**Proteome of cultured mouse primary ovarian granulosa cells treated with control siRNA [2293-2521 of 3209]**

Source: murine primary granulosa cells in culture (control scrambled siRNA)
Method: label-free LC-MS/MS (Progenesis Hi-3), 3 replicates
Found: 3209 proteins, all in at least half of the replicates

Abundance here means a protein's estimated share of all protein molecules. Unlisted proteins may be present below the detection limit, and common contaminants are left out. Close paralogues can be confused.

2293. Itm2b, Integral membrane protein 2B [O89051]; 30 ppm
2294. Ascc2, Activating signal cointegrator 1 complex subunit 2 [Q91WR3]; 30 ppm
2295. Gnas, Guanine nucleotide-binding protein G(s) subunit alpha isoforms short [P63094]; 30 ppm
2296. Gstt2, Glutathione S-transferase theta-2 [Q61133]; 30 ppm
2297. Ublcp1, Ubiquitin-like domain-containing CTD phosphatase 1 [Q8BGR9]; 30 ppm
2298. Fads2, Acyl-CoA 6-desaturase [Q9Z0R9]; 30 ppm
2299. Sdsl, Serine dehydratase-like [Q8R238]; 30 ppm
2300. Mia3, Transport and Golgi organization protein 1 homolog [Q8BI84]; 30 ppm
2301. Prkag2, 5'-AMP-activated protein kinase subunit gamma-2 [Q91WG5]; 30 ppm
2302. Lgalsl, Galectin-related protein [Q8VED9]; 30 ppm
2303. Cpd, Carboxypeptidase D [O89001]; 30 ppm
2304. Prkab1, 5'-AMP-activated protein kinase subunit beta-1 [Q9R078]; 30 ppm
2305. Stx16, Syntaxin-16 [Q8BVI5]; 30 ppm
2306. B3glct, Beta-1,3-glucosyltransferase [Q8BHT6]; 30 ppm
2307. Sumf2, Inactive C-alpha-formylglycine-generating enzyme 2 [Q8BPG6]; 30 ppm
2308. Timm17b, Mitochondrial import inner membrane translocase subunit Tim17-B [Q9Z0V7]; 30 ppm
2309. Cdk5rap3, CDK5 regulatory subunit-associated protein 3 [Q99LM2]; 30 ppm
2310. Tmem168, Transmembrane protein 168 [Q91VX9]; 30 ppm
2311. Col5a2, Collagen alpha-2(V) chain [Q3U962]; 30 ppm
2312. Pigt, GPI-anchor transamidase component PIGT [Q8BXQ2]; 30 ppm
2313. Usp19, Ubiquitin carboxyl-terminal hydrolase 19 [Q3UJD6]; 30 ppm
2314. Cxadr, Coxsackievirus and adenovirus receptor homolog [P97792]; 30 ppm
2315. Rab8a, Ras-related protein Rab-8A [P55258]; 30 ppm
2316. Ppil1, Peptidyl-prolyl cis-trans isomerase-like 1 [Q9D0W5]; 30 ppm
2317. Mpdu1, Mannose-P-dolichol utilization defect 1 protein [Q9R0Q9]; 30 ppm
2318. Ddx54, ATP-dependent RNA helicase DDX54 [Q8K4L0]; 30 ppm
2319. Nup50, Nuclear pore complex protein Nup50 [Q9JIH2]; 30 ppm
2320. Wdr77, Methylosome protein WDR77 [Q99J09]; 30 ppm
2321. Gstz1, Maleylacetoacetate isomerase [Q9WVL0]; 30 ppm
2322. Pam16, Mitochondrial import inner membrane translocase subunit TIM16 [Q9CQV1]; 30 ppm
2323. Cluh, Clustered mitochondria protein homolog [Q5SW19]; 29 ppm
2324. Ik, Protein Red [Q9Z1M8]; 29 ppm
2325. Cnot9, CCR4-NOT transcription complex subunit 9 [Q9JKY0]; 29 ppm
2326. Clpb, Mitochondrial disaggregase [Q60649]; 29 ppm
2327. Mgst3, Glutathione S-transferase 3, mitochondrial [Q9CPU4]; 29 ppm, seen in 2 of 3
2328. Lsm2, U6 snRNA-associated Sm-like protein LSm2 [O35900]; 29 ppm
2329. Stim1, Stromal interaction molecule 1 [P70302]; 29 ppm
2330. Ero1a, ERO1-like protein alpha [Q8R180]; 29 ppm
2331. Dnajc2, DnaJ homolog subfamily C member 2 [P54103]; 29 ppm
2332. Tmem165, Putative divalent cation/proton antiporter TMEM165 [P52875]; 29 ppm
2333. Bphl, Serine hydrolase BPHL [Q8R164]; 29 ppm
2334. Pelp1, Proline-, glutamic acid- and leucine-rich protein 1 [Q9DBD5]; 29 ppm
2335. Ecsit, Evolutionarily conserved signaling intermediate in Toll pathway, mitochondrial [Q9QZH6]; 29 ppm
2336. Cul2, Cullin-2 [Q9D4H8]; 29 ppm
2337. Mff, Mitochondrial fission factor [Q6PCP5]; 29 ppm
2338. Stam, Signal transducing adapter molecule 1 [P70297]; 29 ppm
2339. Pigs, GPI-anchor transamidase component PIGS [Q6PD26]; 29 ppm
2340. Heg1, Protein HEG homolog 1 [E9Q7X6]; 29 ppm
2341. Prpf4, U4/U6 small nuclear ribonucleoprotein Prp4 [Q9DAW6]; 29 ppm
2342. Tmed1, Transmembrane emp24 domain-containing protein 1 [Q3V009]; 29 ppm
2343. Arl8a, ADP-ribosylation factor-like protein 8A [Q8VEH3]; 29 ppm
2344. Tbc1d15, TBC1 domain family member 15 [Q9CXF4]; 29 ppm
2345. Ptpn9, Tyrosine-protein phosphatase non-receptor type 9 [O35239]; 29 ppm
2346. Ppp5c, Serine/threonine-protein phosphatase 5 [Q60676]; 29 ppm
2347. Mrps5, Small ribosomal subunit protein uS5m [Q99N87]; 29 ppm
2348. Fbll1, RNA 2'-O-methyltransferase FBLL1 [Q80WS3]; 29 ppm
2349. Ormdl2, ORM1-like protein 2 [Q9CQZ0]; 29 ppm
2350. Guk1, Guanylate kinase [Q64520]; 29 ppm
2351. Pgm5, Phosphoglucomutase-like protein 5 [Q8BZF8]; 29 ppm
2352. Celf1, CUGBP Elav-like family member 1 [P28659]; 29 ppm
2353. Exoc8, Exocyst complex component 8 [Q6PGF7]; 29 ppm
2354. Tmtc3, Protein O-mannosyl-transferase TMTC3 [Q8BRH0]; 28 ppm
2355. Ppp1r11, E3 ubiquitin-protein ligase PPP1R11 [Q8K1L5]; 28 ppm
2356. Msh2, DNA mismatch repair protein Msh2 [P43247]; 28 ppm
2357. Smad4, Mothers against decapentaplegic homolog 4 [P97471]; 28 ppm
2358. Nup35, Nucleoporin NUP35 [Q8R4R6]; 28 ppm
2359. Mrps18b, Small ribosomal subunit protein mS40 [Q99N84]; 28 ppm
2360. Ppm1b, Protein phosphatase 1B [P36993]; 28 ppm
2361. Cops7b, COP9 signalosome complex subunit 7b [Q8BV13]; 28 ppm
2362. Ccs, Copper chaperone for superoxide dismutase [Q9WU84]; 28 ppm
2363. Psmg1, Proteasome assembly chaperone 1 [Q9JK23]; 28 ppm
2364. Napg, Gamma-soluble NSF attachment protein [Q9CWZ7]; 28 ppm
2365. Gigyf2, GRB10-interacting GYF protein 2 [Q6Y7W8]; 28 ppm
2366. Wdr6, tRNA (34-2'-O)-methyltransferase regulator WDR6 [Q99ME2]; 28 ppm
2367. Rnf20, E3 ubiquitin-protein ligase BRE1A [Q5DTM8]; 28 ppm
2368. Prune1, Exopolyphosphatase PRUNE1 [Q8BIW1]; 28 ppm
2369. Alcam, CD166 antigen [Q61490]; 28 ppm
2370. Gmds, GDP-mannose 4,6 dehydratase [Q8K0C9]; 28 ppm
2371. Gnpnat1, Glucosamine 6-phosphate N-acetyltransferase [Q9JK38]; 28 ppm
2372. Las1l, Ribosomal biogenesis protein LAS1L [A2BE28]; 28 ppm
2373. Chst11, Carbohydrate sulfotransferase 11 [Q9JME2]; 28 ppm
2374. Cth, Cystathionine gamma-lyase [Q8VCN5]; 28 ppm
2375. Mprip, Myosin phosphatase Rho-interacting protein [P97434]; 28 ppm
2376. Scd2, Stearoyl-CoA desaturase 2 [P13011]; 28 ppm
2377. Hmox1, Heme oxygenase 1 [P14901]; 28 ppm
2378. Htra2, Serine protease HTRA2, mitochondrial [Q9JIY5]; 28 ppm
2379. Usp4, Ubiquitin carboxyl-terminal hydrolase 4 [P35123]; 28 ppm
2380. Flot1, Flotillin-1 [O08917]; 28 ppm
2381. Eps15, Epidermal growth factor receptor substrate 15 [P42567]; 28 ppm
2382. Pdhx, Pyruvate dehydrogenase protein X component, mitochondrial [Q8BKZ9]; 28 ppm
2383. Dkc1, H/ACA ribonucleoprotein complex subunit DKC1 [Q9ESX5]; 28 ppm
2384. Usp3, Ubiquitin carboxyl-terminal hydrolase 3 [Q91W36]; 27 ppm
2385. Agk, Acylglycerol kinase, mitochondrial [Q9ESW4]; 27 ppm
2386. Gna11, Guanine nucleotide-binding protein subunit alpha-11 [P21278]; 27 ppm
2387. Zw10, Centromere/kinetochore protein zw10 homolog [O54692]; 27 ppm
2388. Mrps27, Small ribosomal subunit protein mS27 [Q8BK72]; 27 ppm
2389. Gnl3, Guanine nucleotide-binding protein-like 3 [Q8CI11]; 27 ppm
2390. Col4a2, Collagen alpha-2(IV) chain [P08122]; 27 ppm
2391. Txlna, Alpha-taxilin [Q6PAM1]; 27 ppm
2392. Smarce1, SWI/SNF-related matrix-associated actin-dependent regulator of chromatin subfamily E member 1 [O54941]; 27 ppm
2393. Atg3, Ubiquitin-like-conjugating enzyme ATG3 [Q9CPX6]; 27 ppm
2394. Smarca5, SWI/SNF-related matrix-associated actin-dependent regulator of chromatin subfamily A member 5 [Q91ZW3]; 27 ppm
2395. Actr10, Actin-related protein 10 [Q9QZB7]; 27 ppm
2396. Ndufb9, NADH dehydrogenase [ubiquinone] 1 beta subcomplex subunit 9 [Q9CQJ8]; 27 ppm
2397. Xpo7, Exportin-7 [Q9EPK7]; 27 ppm
2398. Rnmt, mRNA cap guanine-N(7) methyltransferase [Q9D0L8]; 27 ppm
2399. Nol6, Nucleolar protein 6 [Q8R5K4]; 27 ppm
2400. Epha2, Ephrin type-A receptor 2 [Q03145]; 27 ppm
2401. Rab23, Ras-related protein Rab-23 [P35288]; 27 ppm
2402. Scaf8, SR-related and CTD-associated factor 8 [Q6DID3]; 27 ppm
2403. Ddx25, ATP-dependent RNA helicase DDX25 [Q9QY15]; 27 ppm
2404. Arhgap35, Rho GTPase-activating protein 35 [Q91YM2]; 27 ppm
2405. Mrps30, Large ribosomal subunit protein mL65 [Q9D0G0]; 27 ppm
2406. Nip7, 60S ribosome subunit biogenesis protein NIP7 homolog [Q9CXK8]; 26 ppm
2407. Hmgcl, Hydroxymethylglutaryl-CoA lyase, mitochondrial [P38060]; 26 ppm
2408. Gid8, Glucose-induced degradation protein 8 homolog [Q9D7M1]; 26 ppm
2409. Anapc7, Anaphase-promoting complex subunit 7 [Q9WVM3]; 26 ppm
2410. Snap29, Synaptosomal-associated protein 29 [Q9ERB0]; 26 ppm
2411. Ncbp1, Nuclear cap-binding protein subunit 1 [Q3UYV9]; 26 ppm
2412. Prkcd, Protein kinase C delta type [P28867]; 26 ppm
2413. Glb1, Beta-galactosidase [P23780]; 26 ppm
2414. Pi4ka, Phosphatidylinositol 4-kinase alpha [E9Q3L2]; 26 ppm
2415. Nes, Nestin [Q6P5H2]; 26 ppm
2416. Ddx27, Probable ATP-dependent RNA helicase DDX27 [Q921N6]; 26 ppm
2417. Qki, KH domain-containing RNA-binding protein QKI [Q9QYS9]; 26 ppm
2418. Nudt19/Invs, Acyl-coenzyme A diphosphatase NUDT19 [P11930]; 26 ppm
2419. Ctsc, Dipeptidyl peptidase 1 [P97821]; 26 ppm
2420. Paf1, RNA polymerase II-associated factor 1 homolog [Q8K2T8]; 26 ppm
2421. Tmx4, Thioredoxin-related transmembrane protein 4 [Q8C0L0]; 26 ppm
2422. Hmgcs2, Hydroxymethylglutaryl-CoA synthase, mitochondrial [P54869]; 26 ppm
2423. Mrpl9, Large ribosomal subunit protein bL9m [Q99N94]; 26 ppm
2424. Atl2, Atlastin-2 [Q6PA06]; 26 ppm
2425. H2ac25, Histone H2A type 3 [Q8BFU2]; 26 ppm
2426. Exoc2, Exocyst complex component 2 [Q9D4H1]; 26 ppm
2427. Pak1, Serine/threonine-protein kinase PAK 1 [O88643]; 26 ppm
2428. Slc35b2, Adenosine 3'-phospho 5'-phosphosulfate transporter 1 [Q91ZN5]; 26 ppm
2429. Herc4, Probable E3 ubiquitin-protein ligase HERC4 [Q6PAV2]; 26 ppm
2430. Acot4, Peroxisomal succinyl-coenzyme A thioesterase [Q8BWN8]; 26 ppm
2431. Sqle, Squalene monooxygenase [P52019]; 26 ppm
2432. Zranb2, Zinc finger Ran-binding domain-containing protein 2 [Q9R020]; 26 ppm
2433. Gphn, Gephyrin [Q8BUV3]; 26 ppm
2434. Yap1, Transcriptional coactivator YAP1 [P46938]; 26 ppm
2435. Pno1, RNA-binding protein PNO1 [Q9CPS7]; 26 ppm
2436. Hsdl1, Inactive hydroxysteroid dehydrogenase-like protein 1 [Q8BTX9]; 26 ppm
2437. Inhba, Inhibin beta A chain [Q04998]; 25 ppm
2438. Phax, Phosphorylated adapter RNA export protein [Q9JJT9]; 25 ppm
2439. Efl1, Elongation factor-like GTPase 1 [Q8C0D5]; 25 ppm
2440. Tsg101, Tumor susceptibility gene 101 protein [Q61187]; 25 ppm
2441. Bicd1, Protein bicaudal D homolog 1 [Q8BR07]; 25 ppm
2442. Gbe1, 1,4-alpha-glucan-branching enzyme [Q9D6Y9]; 25 ppm
2443. Agfg1, Arf-GAP domain and FG repeat-containing protein 1 [Q8K2K6]; 25 ppm
2444. St3gal4, CMP-N-acetylneuraminate-beta-galactosamide-alpha-2,3-sialyltransferase 4 [Q91Y74]; 25 ppm
2445. Ndufaf2, NADH dehydrogenase [ubiquinone] 1 alpha subcomplex assembly factor 2 [Q59J78]; 25 ppm
2446. Stx5, Syntaxin-5 [Q8K1E0]; 25 ppm
2447. Ptk2, Focal adhesion kinase 1 [P34152]; 25 ppm
2448. Ftsj3, pre-rRNA 2'-O-ribose RNA methyltransferase FTSJ3 [Q9DBE9]; 25 ppm
2449. Nup37, Nucleoporin Nup37 [Q9CWU9]; 25 ppm
2450. Dctn4, Dynactin subunit 4 [Q8CBY8]; 25 ppm
2451. Slc16a1, Monocarboxylate transporter 1 [P53986]; 25 ppm
2452. Src, Proto-oncogene tyrosine-protein kinase Src [P05480]; 25 ppm
2453. Acad11/Rnf2, Acyl-CoA dehydrogenase family member 11 [Q80XL6]; 25 ppm
2454. Erap1, Endoplasmic reticulum aminopeptidase 1 [Q9EQH2]; 25 ppm
2455. Thtpa, Thiamine-triphosphatase [Q8JZL3]; 25 ppm
2456. Pkn1, Serine/threonine-protein kinase N1 [P70268]; 25 ppm
2457. Hdhd5, Haloacid dehalogenase-like hydrolase domain-containing 5 [Q91WM2]; 25 ppm
2458. Scamp1, Secretory carrier-associated membrane protein 1 [Q8K021]; 25 ppm
2459. Fstl1, Follistatin-related protein 1 [Q62356]; 25 ppm
2460. Scamp2, Secretory carrier-associated membrane protein 2 [Q9ERN0]; 25 ppm
2461. Tcof1, Treacle protein [O08784]; 25 ppm
2462. Fam234a, Protein FAM234A [Q8C0Z1]; 25 ppm
2463. Camk1d, Calcium/calmodulin-dependent protein kinase type 1D [Q8BW96]; 25 ppm
2464. Prpf6, Pre-mRNA-processing factor 6 [Q91YR7]; 25 ppm
2465. Nelfb, Negative elongation factor B [Q8C4Y3]; 25 ppm
2466. Lrp1, Prolow-density lipoprotein receptor-related protein 1 [Q91ZX7]; 25 ppm
2467. Tom1l2, TOM1-like protein 2 [Q5SRX1]; 25 ppm
2468. Mrpl13, Large ribosomal subunit protein uL13m [Q9D1P0]; 25 ppm
2469. Nxf1, Nuclear RNA export factor 1 [Q99JX7]; 25 ppm
2470. Bysl, Bystin [O54825]; 25 ppm
2471. Mia2, Melanoma inhibitory activity protein 2 [Q91ZV0]; 24 ppm
2472. Spns1, Protein spinster homolog 1 [Q8R0G7]; 24 ppm
2473. Mrpl49, Large ribosomal subunit protein mL49 [Q9CQ40]; 24 ppm
2474. Coq9, Ubiquinone biosynthesis protein COQ9, mitochondrial [Q8K1Z0]; 24 ppm
2475. Gstm7, Glutathione S-transferase Mu 7 [Q80W21]; 24 ppm
2476. Nudt14, Uridine diphosphate glucose pyrophosphatase NUDT14 [Q9D142]; 24 ppm
2477. Rpp30, Ribonuclease P protein subunit p30 [O88796]; 24 ppm
2478. Pds5b, Sister chromatid cohesion protein PDS5 homolog B [Q4VA53]; 24 ppm
2479. Vamp8, Vesicle-associated membrane protein 8 [O70404]; 24 ppm
2480. Gatd1, Glutamine amidotransferase-like class 1 domain-containing protein 1 [Q8BFQ8]; 24 ppm
2481. Smarca4/Smarca2, SWI/SNF-related matrix-associated actin-dependent regulator of chromatin subfamily A member 4 [Q3TKT4]; 24 ppm
2482. Mrpl47, Large ribosomal subunit protein uL29m [Q8K2Y7]; 24 ppm
2483. Cnot11, CCR4-NOT transcription complex subunit 11 [Q9CWN7]; 24 ppm
2484. Star, Steroidogenic acute regulatory protein, mitochondrial [P51557]; 24 ppm
2485. Akap5, A-kinase anchor protein 5 [D3YVF0]; 24 ppm
2486. Ufsp2, Ufm1-specific protease 2 [Q99K23]; 24 ppm
2487. Tcp11l2, T-complex protein 11-like protein 2 [Q8K1H7]; 24 ppm
2488. Prrc2a, Protein PRRC2A [Q7TSC1]; 24 ppm
2489. Dis3, Exosome complex exonuclease RRP44 [Q9CSH3]; 24 ppm
2490. Kdsr, 3-ketodihydrosphingosine reductase [Q6GV12]; 24 ppm
2491. Pum3, Pumilio homolog 3 [Q8BKS9]; 24 ppm
2492. Polr2a, DNA-directed RNA polymerase II subunit RPB1 [P08775]; 24 ppm
2493. Impact, Protein IMPACT [O55091]; 24 ppm
2494. Bloc1s2, Biogenesis of lysosome-related organelles complex 1 subunit 2 [Q9CWG9]; 24 ppm
2495. Tubgcp3, Gamma-tubulin complex component 3 [P58854]; 24 ppm
2496. Acin1, Apoptotic chromatin condensation inducer in the nucleus [Q9JIX8]; 24 ppm
2497. Ppp2r5a, Serine/threonine-protein phosphatase 2A 56 kDa regulatory subunit alpha isoform [Q6PD03]; 24 ppm
2498. Tmem214, Transmembrane protein 214 [Q8BM55]; 24 ppm
2499. Tsr1, Pre-rRNA-processing protein TSR1 homolog [Q5SWD9]; 24 ppm
2500. Ppp1r8, Nuclear inhibitor of protein phosphatase 1 [Q8R3G1]; 24 ppm
2501. Grb10, Growth factor receptor-bound protein 10 [Q60760]; 24 ppm
2502. Thoc2, THO complex subunit 2 [B1AZI6]; 24 ppm
2503. Akt1, RAC-alpha serine/threonine-protein kinase [P31750]; 24 ppm
2504. Abhd12, Lysophosphatidylserine lipase ABHD12 [Q99LR1]; 24 ppm
2505. Rpa1, Replication protein A 70 kDa DNA-binding subunit [Q8VEE4]; 24 ppm
2506. Atp13a1, Endoplasmic reticulum transmembrane helix translocase [Q9EPE9]; 23 ppm
2507. Ppp4r2, Serine/threonine-protein phosphatase 4 regulatory subunit 2 [Q0VGB7]; 23 ppm
2508. Yif1a, Protein YIF1A [Q91XB7]; 23 ppm
2509. Pip4k2c, Phosphatidylinositol 5-phosphate 4-kinase type-2 gamma [Q91XU3]; 23 ppm
2510. U2surp, U2 snRNP-associated SURP motif-containing protein [Q6NV83]; 23 ppm
2511. Mthfd2, Bifunctional methylenetetrahydrofolate dehydrogenase/cyclohydrolase, mitochondrial [P18155]; 23 ppm
2512. Mccc2, Methylcrotonoyl-CoA carboxylase beta chain, mitochondrial [Q3ULD5]; 23 ppm
2513. Mrps6, Small ribosomal subunit protein bS6m [P58064]; 23 ppm
2514. Spesp1, Sperm equatorial segment protein 1 [Q9D5A0]; 23 ppm
2515. Lrrc1, Leucine-rich repeat-containing protein 1 [Q80VQ1]; 23 ppm
2516. Sra1, Steroid receptor RNA activator 1 [Q80VJ2]; 23 ppm
2517. Kifap3, Kinesin-associated protein 3 [P70188]; 23 ppm
2518. Necap2, Adaptin ear-binding coat-associated protein 2 [Q9D1J1]; 23 ppm
2519. Map4k4, Mitogen-activated protein kinase kinase kinase kinase 4 [P97820]; 23 ppm
2520. Slc9a7, Sodium/hydrogen exchanger 7 [Q8BLV3]; 23 ppm
2521. Szrd1, SUZ RNA-binding domain-containing [Q6NXN1]; 23 ppm